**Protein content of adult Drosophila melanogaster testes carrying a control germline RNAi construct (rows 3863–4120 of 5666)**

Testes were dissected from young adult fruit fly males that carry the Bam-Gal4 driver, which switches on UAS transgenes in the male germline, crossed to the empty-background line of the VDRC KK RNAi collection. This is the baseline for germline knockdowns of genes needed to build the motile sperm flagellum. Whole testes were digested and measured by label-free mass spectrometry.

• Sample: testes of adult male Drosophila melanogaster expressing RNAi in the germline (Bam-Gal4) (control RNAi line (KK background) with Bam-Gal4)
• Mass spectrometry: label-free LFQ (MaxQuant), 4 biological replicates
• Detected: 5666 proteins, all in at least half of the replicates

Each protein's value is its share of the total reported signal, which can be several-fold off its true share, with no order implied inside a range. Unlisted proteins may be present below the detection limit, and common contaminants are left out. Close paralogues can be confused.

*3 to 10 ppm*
{"gene": 312, "protein": "Mitochondrial assembly of ribosomal large subunit protein 1"}
{"gene": "4E-T", "protein": "Eukaryotic translation initiation factor 4E transporter"}
{"gene": "AANATL7", "protein": "aralkylamine N-acetyltransferase"}
{"gene": "Abcd3", "protein": "ATP-binding cassette sub-family D member 3"}
{"gene": "ana3", "protein": "Protein rotatin homolog"}
{"gene": "Ankle2", "protein": "Ankyrin repeat and LEM domain-containing protein 2 homolog"}
{"gene": "anon-WO0242455.53", "protein": "GH22139p"}
{"gene": "ari-1", "protein": "E3 ubiquitin-protein ligase ariadne-1"}
{"gene": "Atg4a", "protein": "Cysteine protease"}
{"gene": "Aven", "protein": "Apoptosis and caspase activation inhibitor, isoform A"}
{"gene": "Bap170", "protein": "Brahma associated protein 170kD"}
{"gene": "barr", "protein": "Condensin complex subunit 2"}
{"gene": "BcDNA.GH08385", "protein": "BcDNA.GH08385"}
{"gene": "BcDNA:AT08275", "protein": "5'-Nucleotidase C-terminal domain-containing protein"}
{"gene": "BcDNA:GH11730", "protein": "Uncharacterized protein, isoform B"}
{"gene": "beag", "protein": "Beag"}
{"gene": "Bem46", "protein": "Bem46"}
{"gene": "Bet5", "protein": "Trafficking protein particle complex subunit"}
{"gene": "beta4GalT7", "protein": "Beta-1,4-galactosyltransferase 7"}
{"gene": "betaGlu", "protein": "Beta-glucuronidase"}
{"gene": "BG:BACR48E02.3", "protein": "FI08601p"}
{"gene": "bip2", "protein": ""}
{"gene": "BRWD3", "protein": "BRWD3"}
{"gene": "BubR1", "protein": "Bub1-related kinase"}
{"gene": "c-cup", "protein": "Calcutta cup"}
{"gene": "CG10428", "protein": "Glutathione S-transferase C-terminal domain-containing protein homolog"}
{"gene": "CG10551", "protein": "FI21747p1"}
{"gene": "CG11935", "protein": "palmitoyl-protein hydrolase"}
{"gene": "CG12592", "protein": "Slender lobes-like protein"}
{"gene": "CG13601", "protein": "Putative OPA3-like protein CG13603"}
{"gene": "CG14286", "protein": "UPF0488 protein CG14286"}
{"gene": "CG14505", "protein": "Protein GSKIP homolog"}
{"gene": "CG15333", "protein": "DM7 family protein CG15333"}
{"gene": "CG17683", "protein": "Probable cytosolic Fe-S cluster assembly factor CG17683"}
{"gene": "CG1785", "protein": "Ribosome biogenesis protein NOP53"}
{"gene": "CG2909", "protein": "ADP-ribosylarginine hydrolase CG2909"}
{"gene": "CG31879", "protein": "LD45607p"}
{"gene": "CG31957", "protein": "Probable RNA-binding protein EIF1AD"}
{"gene": "CG3841-RA", "protein": "Carboxylic ester hydrolase"}
{"gene": "CG40289", "protein": "Uncharacterized protein, isoform D"}
{"gene": "CG5171-RC", "protein": "Trehalose 6-phosphate phosphatase"}
{"gene": "ClC-b", "protein": "Chloride channel protein"}
{"gene": "cnn", "protein": "Centrosomin"}
{"gene": "Cog2", "protein": "Conserved oligomeric Golgi complex subunit 2"}
{"gene": "Coq8", "protein": "Coenzyme Q8"}
{"gene": "Crag", "protein": "DENN domain-containing protein Crag"}
{"gene": "Csk", "protein": "Non-specific protein-tyrosine kinase"}
{"gene": "CT39634", "protein": "Uncharacterized protein, isoform B"}
{"gene": "CycY", "protein": "Cyclin Y, isoform A"}
{"gene": "CYLD", "protein": "ubiquitinyl hydrolase 1"}
{"gene": "Cyp6a21", "protein": "Probable cytochrome P450 6a21"}
{"gene": "DAAM", "protein": "Dishevelled associated activator of morphogenesis, isoform A"}
{"gene": "dco", "protein": "Discs overgrown protein kinase"}
{"gene": "DCTN5-p25", "protein": "Dynactin subunit 5"}
{"gene": "Ddrgk1", "protein": "DDRGK domain-containing protein 1"}
{"gene": "Det", "protein": "Deterin"}
{"gene": "Dgkepsilon", "protein": "Diacylglycerol kinase"}
{"gene": "Diap1", "protein": "Death-associated inhibitor of apoptosis 1"}
{"gene": "dila", "protein": "Centrosomal protein of 131 kDa"}
{"gene": "Dis3", "protein": "Exosome complex exonuclease RRP44"}
{"gene": "Dmel\\CG10089", "protein": "Dual specificity protein phosphatase 15"}
{"gene": "Dmel\\CG10286", "protein": "GH12023p"}
{"gene": "Dmel\\CG10588", "protein": "Uncharacterized protein, isoform A"}
{"gene": "Dmel\\CG10907", "protein": "Spliceosome-associated protein CWC27 homolog"}
{"gene": "Dmel\\CG11052", "protein": "acylphosphatase"}
{"gene": "Dmel\\CG11920", "protein": "FI08810p"}
{"gene": "Dmel\\CG12516", "protein": "FI06454p"}
{"gene": "Dmel\\CG12848", "protein": "IP05433p"}
{"gene": "Dmel\\CG12883", "protein": "IP04131p"}
{"gene": "Dmel\\CG12909", "protein": "CG12909 protein"}
{"gene": "Dmel\\CG12992", "protein": "Uncharacterized protein, isoform B"}
{"gene": "Dmel\\CG13282", "protein": "Uncharacterized protein, isoform A"}
{"gene": "Dmel\\CG14020", "protein": "Transmembrane protein 231"}
{"gene": "Dmel\\CG14275", "protein": "GEO08095p1"}
{"gene": "Dmel\\CG14316", "protein": "FI18408p1"}
{"gene": "Dmel\\CG14507", "protein": "Phospholipase A(2)"}
{"gene": "Dmel\\CG15167", "protein": "GEO11831p1"}
{"gene": "Dmel\\CG15177", "protein": "Uncharacterized protein, isoform B"}
{"gene": "Dmel\\CG15196", "protein": "Uncharacterized protein, isoform B"}
{"gene": "Dmel\\CG15198", "protein": "GEO11552p1"}
{"gene": "Dmel\\CG15210", "protein": "Uncharacterized protein"}
{"gene": "Dmel\\CG15386", "protein": "Uncharacterized protein"}
{"gene": "Dmel\\CG15394", "protein": "Uncharacterized protein, isoform C"}
{"gene": "Dmel\\CG15572", "protein": "AT12403p"}
{"gene": "Dmel\\CG15715", "protein": "Zinc finger protein 706"}
{"gene": "Dmel\\CG17121", "protein": "RH48101p"}
{"gene": "Dmel\\CG1724", "protein": "MIP34364p1"}
{"gene": "Dmel\\CG17266", "protein": "Peptidyl-prolyl cis-trans isomerase"}
{"gene": "Dmel\\CG2003", "protein": "Putative inorganic phosphate cotransporter"}
{"gene": "Dmel\\CG2225", "protein": "Uncharacterized protein, isoform F"}
{"gene": "Dmel\\CG2247", "protein": "LD23158p"}
{"gene": "Dmel\\CG2680", "protein": "RE47284p"}
{"gene": "Dmel\\CG30156", "protein": "AT29763p"}
{"gene": "Dmel\\CG30392", "protein": "Uncharacterized protein, isoform A"}
{"gene": "Dmel\\CG30447", "protein": "IP06990p"}
{"gene": "Dmel\\CG3091", "protein": "RH61816p"}
{"gene": "Dmel\\CG31139", "protein": "FI12101p"}
{"gene": "Dmel\\CG31231", "protein": "CCDC113/CCDC96 coiled-coil domain-containing protein"}
{"gene": "Dmel\\CG3124", "protein": "AT07821p"}
{"gene": "Dmel\\CG31287", "protein": "Uncharacterized protein, isoform A"}
{"gene": "Dmel\\CG32259", "protein": "GEO02126p1"}
{"gene": "Dmel\\CG33666", "protein": "Uncharacterized protein"}
{"gene": "Dmel\\CG34283", "protein": "GEO02364p1"}
{"gene": "Dmel\\CG42659", "protein": "Uncharacterized protein"}
{"gene": "Dmel\\CG43317", "protein": "Uncharacterized protein"}
{"gene": "Dmel\\CG4332", "protein": "Lipid scramblase CLPTM1L"}
{"gene": "Dmel\\CG46439", "protein": "MADF domain-containing protein"}
{"gene": "Dmel\\CG4658", "protein": "Uncharacterized protein, isoform E"}
{"gene": "Dmel\\CG4884", "protein": "MIP05919p"}
{"gene": "Dmel\\CG6225", "protein": "RE14195p"}
{"gene": "Dmel\\CG6607", "protein": "AT25567p"}
{"gene": "Dmel\\CG7130", "protein": "GEO11142p1"}
{"gene": "Dmel\\CG7423", "protein": "IP06248p"}
{"gene": "Dmel\\CG7453", "protein": "Uncharacterized protein"}
{"gene": "Dmel\\CG7509", "protein": "GH01279p"}
{"gene": "Dmel\\CG8067", "protein": "Arginine-hydroxylase NDUFAF5, mitochondrial"}
{"gene": "Dmel\\CG8353", "protein": "Cytidine deaminase"}
{"gene": "Dmel\\CG8958", "protein": "Cyclic nucleotide-binding domain-containing protein"}
{"gene": "Dmel\\CG9135", "protein": "CG9135 protein"}
{"gene": "Dmel\\CG9263", "protein": "Uncharacterized protein"}
{"gene": "Dmel\\CG9300", "protein": "LD21924p"}
{"gene": "Dmel\\CG9692", "protein": "MIP14266p"}
{"gene": "Dmel\\CG9917", "protein": "FI17510p1"}
{"gene": "DS01368.1", "protein": "RE25285p"}
{"gene": "ebi", "protein": "F-box-like/WD repeat-containing protein ebi"}
{"gene": "EG:114D9.1", "protein": "EG:114D9.1 protein"}
{"gene": "Ero1L", "protein": "Ero1-like protein"}
{"gene": "Evi5", "protein": "Ecotropic viral integration site 5 ortholog"}
{"gene": "firl", "protein": "Short-chain dehydrogenase/reductase 3"}
{"gene": "FoxK", "protein": "Fork head transcription factor long isoform"}
{"gene": "g", "protein": "AP-3 complex subunit delta"}
{"gene": "Galphas", "protein": "G protein alpha s subunit"}
{"gene": "GAPsec", "protein": "TBC1 domain family member 13"}
{"gene": "GatA", "protein": "Glutamyl-tRNA(Gln) amidotransferase subunit A, mitochondrial"}
{"gene": "gbb", "protein": "Protein 60A"}
{"gene": "gig", "protein": "Gigas, isoform B"}
{"gene": "GPHR", "protein": "Golgi pH regulator"}
{"gene": "GstE2", "protein": "Glutathione S transferase E2"}
{"gene": "hfp", "protein": "Poly(U)-binding-splicing factor hfp"}
{"gene": "Hmgcl", "protein": "hydroxymethylglutaryl-CoA lyase"}
{"gene": "Hpr1", "protein": "Hpr1"}
{"gene": "I-t", "protein": "Inhibitor-t"}
{"gene": "ima", "protein": "LD36653p"}
{"gene": "Impbeta11", "protein": "Importin beta11"}
{"gene": "Iqsec", "protein": "FI21420p1"}
{"gene": "JhI-26", "protein": "Juvenile hormone-inducible protein 26"}
{"gene": "KdelR", "protein": "ER lumen protein-retaining receptor"}
{"gene": "ksh", "protein": "Protein kish"}
{"gene": "l(2)34Fc", "protein": "Defense protein l(2)34Fc"}
{"gene": "l(2)k01209", "protein": "Uridine kinase"}
{"gene": "l(2)k04810", "protein": "lysozyme"}
{"gene": "Lamtor4", "protein": "Ragulator complex protein LAMTOR4 homolog"}
{"gene": "lincRNA.1023", "protein": "FI02109p"}
{"gene": "Liprin-alpha", "protein": "Liprin-alpha, isoform C"}
{"gene": "Lsm12a", "protein": "LSM12 homolog A"}
{"gene": "mago", "protein": "Protein mago nashi"}
{"gene": "MAN1", "protein": "Inner nuclear membrane protein Man1"}
{"gene": "mdcds_59461", "protein": "Uncharacterized protein"}
{"gene": "Mgat4b", "protein": "Alpha-1,3-mannosyl-glycoprotein 4-beta-N-acetylglucosaminyltransferase b"}
{"gene": "Mob2", "protein": "MOB kinase activator-like 2"}
{"gene": "Mocs2B", "protein": "Molybdopterin synthase catalytic subunit"}
{"gene": "mRpL10", "protein": "Large ribosomal subunit protein uL10m"}
{"gene": "mRpL34", "protein": "Large ribosomal subunit protein bL34m"}
{"gene": "mRpL35", "protein": "Large ribosomal subunit protein bL35m"}
{"gene": "mRpL45", "protein": "Large ribosomal subunit protein mL45"}
{"gene": "mRpS2", "protein": "Small ribosomal subunit protein uS2m"}
{"gene": "mRpS28", "protein": "FI07234p"}
{"gene": "mRRF2", "protein": "Ribosome-releasing factor 2, mitochondrial"}
{"gene": "mt:ND1", "protein": "NADH-ubiquinone oxidoreductase chain 1"}
{"gene": "Mthfs", "protein": "5-formyltetrahydrofolate cyclo-ligase"}
{"gene": "mus201", "protein": "FI23547p1"}
{"gene": "NC2beta", "protein": "Protein Dr1"}
{"gene": "ncd", "protein": "Protein claret segregational"}
{"gene": "NEST:bs16a07", "protein": "MIP05134p"}
{"gene": "NEST:bs16h04", "protein": "Oxidative stress-responsive serine-rich protein 1"}
{"gene": "NEST:bs19a11", "protein": "GEO11850p1"}
{"gene": "NEST:bs19e08", "protein": "GEO12034p1"}
{"gene": "Noa36", "protein": "Zinc finger protein 330 homolog"}
{"gene": "noi", "protein": "Splicing factor 3A subunit 3"}
{"gene": "Non1", "protein": "Nucleolar GTP-binding protein 1"}
{"gene": "Nse4", "protein": "Non-structural maintenance of chromosomes element 4"}
{"gene": "nuf", "protein": "Nuclear fallout, isoform E"}
{"gene": "Nup44A", "protein": "Nucleoporin seh1"}
{"gene": "Nup93-1", "protein": "Nuclear pore complex protein Nup93-1"}
{"gene": "Obp56a", "protein": "General odorant-binding protein 56a"}
{"gene": "Patj", "protein": "Patj homolog"}
{"gene": "Pbgs", "protein": "Delta-aminolevulinic acid dehydratase"}
{"gene": "pcm", "protein": "5'-3' exoribonuclease 1"}
{"gene": "Pdh", "protein": "Fat body protein 2"}
{"gene": "peng", "protein": "Protein penguin"}
{"gene": "Pgant6", "protein": "N-acetylgalactosaminyltransferase 6"}
{"gene": "PICK1", "protein": "PRKCA-binding protein"}
{"gene": "PIG-Z", "protein": "GPI mannosyltransferase 4"}
{"gene": "Pka-C1", "protein": "cAMP-dependent protein kinase catalytic subunit 1"}
{"gene": "Polr1E", "protein": "LD14127p"}
{"gene": "Polr2C", "protein": "DNA-directed RNA polymerase II subunit RPB3"}
{"gene": "Ppat-Dpck", "protein": "Bifunctional coenzyme A synthase"}
{"gene": "PpV", "protein": "Serine/threonine-protein phosphatase 6 catalytic subunit"}
{"gene": "Prat", "protein": "Amidophosphoribosyltransferase"}
{"gene": "Prestin", "protein": "FI18412p1"}
{"gene": "Prosalpha4T1", "protein": "Proteasome subunit alpha type-7-1A"}
{"gene": "Prp40", "protein": "LD24714p"}
{"gene": "Psn", "protein": "Presenilin homolog"}
{"gene": "Ptp10D", "protein": "Tyrosine-protein phosphatase 10D"}
{"gene": "PTPMT1", "protein": "Phosphatidylglycerophosphatase and protein-tyrosine phosphatase 1"}
{"gene": "Rab18", "protein": "GH11193p"}
{"gene": "Rab3-GAP", "protein": "Rab3 GTPase-activating protein non-catalytic subunit"}
{"gene": "Rab9Fb", "protein": "IP08727p"}
{"gene": "RabGGTb", "protein": "Geranylgeranyl transferase type-2 subunit beta"}
{"gene": "Rad60", "protein": "DNA repair protein Rad60"}
{"gene": "rb", "protein": "AP-3 complex subunit beta"}
{"gene": "rig", "protein": "Gem-associated protein 5"}
{"gene": "Rilpl", "protein": "RILP-like protein homolog"}
{"gene": "Roc1b", "protein": "RING-box protein 1B"}
{"gene": "RpLP0-like", "protein": "Ribosome assembly factor mrt4"}
{"gene": "rswl", "protein": "Mitochondrial ribonuclease P protein 1 homolog"}
{"gene": "Sat", "protein": "SD26038p"}
{"gene": "scat", "protein": "Vacuolar protein sorting-associated protein 54"}
{"gene": "Sec15", "protein": "Exocyst complex component 6"}
{"gene": "Sec3", "protein": "Exocyst complex component 1"}
{"gene": "Sec6", "protein": "Exocyst complex component 3"}
{"gene": "Secp43", "protein": "tRNA selenocysteine-associated protein 1"}
{"gene": "senju", "protein": "UDP-galactose transporter senju"}
{"gene": "Sf3a2", "protein": "Splicing factor 3A subunit 2"}
{"gene": "simj", "protein": "Simjang, isoform D"}
{"gene": "sktl", "protein": "Phosphatidylinositol 4-phosphate 5-kinase type-1 sktl"}
{"gene": "Slu7", "protein": "Pre-mRNA-splicing factor Slu7"}
{"gene": "SMSr", "protein": "Ceramide phosphoethanolamine synthase"}
{"gene": "SNF4Agamma", "protein": "LD22662p"}
{"gene": "Sph242", "protein": "Phenoloxidase-activating factor 2"}
{"gene": "Spn42Dd", "protein": "Serine protease inhibitor 42Dd"}
{"gene": "spz", "protein": "Protein spaetzle"}
{"gene": "Srx", "protein": "Sulfiredoxin"}
{"gene": "Strn-Mlck", "protein": "Stretchin-Mlck, isoform T"}
{"gene": "Su(fu)", "protein": "Suppressor of fused homolog"}
{"gene": "Su(var)2-HP2", "protein": "Su(Var)2-HP2, isoform A"}
{"gene": "Syx1A", "protein": "Syntaxin-1A"}
{"gene": "Taf1", "protein": "Transcription initiation factor TFIID subunit 1"}
{"gene": "Taf2", "protein": "Transcription initiation factor TFIID subunit 2"}
{"gene": "tau", "protein": "Microtubule-associated protein"}
{"gene": "Tdp1", "protein": "Tyrosyl-DNA phosphodiesterase 1"}
{"gene": "tea", "protein": "Protein telomere ends associated"}
{"gene": "Ten-m", "protein": "Teneurin-m"}
{"gene": "Tfb1", "protein": "General transcription factor IIH subunit 1"}
{"gene": "TfIIEbeta", "protein": "Transcription initiation factor IIE subunit beta"}
{"gene": "TfIIFalpha", "protein": "General transcription factor IIF subunit 1"}
{"gene": "Trf4", "protein": "RT01008p"}
{"gene": "Trs23", "protein": "Trafficking protein particle complex subunit"}
{"gene": "ubl", "protein": "Ubiquitin-like protein 5"}
{"gene": "Ugt36F1", "protein": "UDP-glucuronosyltransferase"}
{"gene": "Uqcc1", "protein": "Ubiquinol-cytochrome c reductase complex assembly factor 1"}
{"gene": "Usp1", "protein": "BcDNA.LD22910"}
{"gene": "uzip", "protein": "Protein unzipped"}
{"gene": "VhaM9.7-b", "protein": "V-type proton ATPase subunit"}
{"gene": "WASp", "protein": "RE12101p"}
{"gene": "Yip1d1", "protein": "Protein YIPF"}
{"gene": "Ythdf", "protein": "YTH domain-containing family protein"}
{"gene": "Zip99C", "protein": "Zinc transporter ZIP13 homolog"}